== Gamma-ECS (GCLC) in Oryctolagus cuniculus ==

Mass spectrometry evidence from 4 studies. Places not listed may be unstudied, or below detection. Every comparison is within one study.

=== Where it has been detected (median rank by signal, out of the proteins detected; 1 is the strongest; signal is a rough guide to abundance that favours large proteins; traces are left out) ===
• liver (Oryctolagus cuniculus with Rabbit haemorrhagic disease virus); rank 430 of 1200 (1 study)
• liver; rank 370 of 800 (3 studies, 360 to 430)
• heart left ventricle; rank 1800 of 4300 (1 study)